Title: Poly(A)+ RNA-bound proteins in fission yeast mtl1-1 mutant versus wild-type cells

Polyadenylated RNA and its UV-crosslinked proteins were captured from 4-thiouracil-labelled Schizosaccharomyces pombe cells of the wild type and of the mtl1-1 mutant. Mtl1 is an Mtr4-like RNA helicase that recruits substrate RNAs to the nuclear exosome; mtl1-1 carries point mutations near its arch domain, and impaired exosome targeting is expected to let nuclear RNA-protein complexes accumulate.

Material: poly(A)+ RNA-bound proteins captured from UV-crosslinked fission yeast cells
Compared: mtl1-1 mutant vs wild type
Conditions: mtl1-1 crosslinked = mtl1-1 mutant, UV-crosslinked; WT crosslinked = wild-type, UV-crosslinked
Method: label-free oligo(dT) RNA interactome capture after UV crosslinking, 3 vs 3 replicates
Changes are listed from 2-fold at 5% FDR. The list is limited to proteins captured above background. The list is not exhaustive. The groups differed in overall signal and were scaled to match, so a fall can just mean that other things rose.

Of 817 proteins tested, 28 were higher and 19 lower in “mtl1-1 crosslinked” than in “WT crosslinked”.

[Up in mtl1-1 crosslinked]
symbol	protein	fold	replicates agreeing	q
naf1	H/ACA ribonucleoprotein complex non-core subunit NAF1	21×	3/3	0.002
nhp2	H/ACA ribonucleoprotein complex subunit nhp2	14×	3/3	0.001
SPAC22G7.10	Pre-mRNA polyadenylation factor fip1	8.7×	3/3	0.002
rna14	mRNA 3'-end-processing protein rna14	6.3×	3/3	0.003
SPAC644.16	Uncharacterized RNA-binding protein C644.16	5.1×	3/3	0.003
cbf5	H/ACA ribonucleoprotein complex subunit cbf5	5×	3/3	0.001
mug161	CWF19-like protein mug161	5×	3/3	0.005
SPCC1739.01	Uncharacterized protein C1739.01	4.3×	3/3	0.01
prp24	U4/U6 snRNA-associated-splicing factor prp24	4.2×	3/3	0.001
sap61	Pre-mRNA-splicing factor sap61	3.6×	3/3	0.01
tpx1	Peroxiredoxin tpx1	3.6×	3/3	0.02
hta2/hta1	Histone H2A-beta	3.6×	3/3	0.02
dhp1	5'-3' exoribonuclease 2	3.4×	3/3	0.001
sap145	Pre-mRNA-splicing factor sap145	3.3×	3/3	0.005
dbr1	Lariat debranching enzyme	3.3×	3/3	0.009
cbc2	Nuclear cap-binding protein subunit 2	3.2×	3/3	0.007
SPBC1711.05	LisH domain-containing protein C1711.05	3.2×	3/3	0.03
SPBC2A9.10	Probable RNA methyltransferase C2A9.10	3.1×	3/3	0.05
pac1	Double-strand-specific pac1 ribonuclease	3.1×	3/3	0.03
seb1	Rpb7-binding protein seb1	2.8×	3/3	0.002
gar1	H/ACA ribonucleoprotein complex subunit gar1	2.4×	3/3	0.005
mis3	KRR1 small subunit processome component homolog	2.4×	3/3	0.03
pfs2	Polyadenylation factor subunit 2	2.3×	3/3	0.04
nab2	Nuclear polyadenylated RNA-binding protein nab2	2.3×	3/3	0.05
ath1	Ataxin-2 homolog	2.3×	3/3	0.01
sla1	La protein homolog	2.2×	3/3	0.007
cdk9	Probable cyclin-dependent kinase 9	2.2×	3/3	0.04
pdc101	Probable pyruvate decarboxylase Pdc101	2×	3/3	0.03

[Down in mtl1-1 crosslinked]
symbol	protein	fold	replicates agreeing	q
SPBC646.07c	Putative enoyl reductase C646.07c	5.8×	3/3	0.01
SPCC330.03c	Uncharacterized heme-binding protein C330.03c	5.4×	3/3	0.003
adh4	Alcohol dehydrogenase 4	4.4×	3/3	0.005
aat2	Aspartate aminotransferase, cytoplasmic	3.7×	3/3	0.005
spp42	Pre-mRNA-splicing factor spp42	3.3×	3/3	0.003
prp17	Pre-mRNA-processing factor 17	3.1×	3/3	0.02
cdc28	Pre-mRNA-splicing factor ATP-dependent RNA helicase-like protein cdc28	3×	3/3	0.01
egd2	Nascent polypeptide-associated complex subunit alpha	2.8×	3/3	0.02
rps2401	Small ribosomal subunit protein eS24A	2.8×	3/3	0.02
SPCC364.07	Putative D-3-phosphoglycerate dehydrogenase	2.6×	3/3	0.04
spb1	AdoMet-dependent rRNA methyltransferase spb1	2.5×	3/3	0.04
rps13	Small ribosomal subunit protein uS15	2.5×	3/3	0.04
rpl1602	Large ribosomal subunit protein uL13A	2.5×	3/3	0.02
tef5	Elongation factor 1-beta	2.4×	3/3	0.02
SPAC1565.05	Uncharacterized protein C1565.05	2.4×	3/3	0.04
zuo1	Zuotin	2.4×	3/3	0.03
cdc12	Cell division control protein 12	2.3×	3/3	0.03
ala1	Alanine--tRNA ligase	2.1×	3/3	0.03
cdc5	Pre-mRNA-splicing factor cdc5	2.1×	3/3	0.04

Proteins captured more in the mutant include H/ACA snoRNP components (naf1, nhp2, cbf5, gar1), 3'-end processing factors fip1, rna14 and pfs2, the nuclear cap-binding subunit cbc2 and several splicing factors, pointing to accumulation of nuclear RNA-protein complexes. These values are not corrected for each protein's cellular level, so some differences, particularly among the metabolic enzymes captured less in the mutant, may reflect changes in protein abundance rather than RNA binding.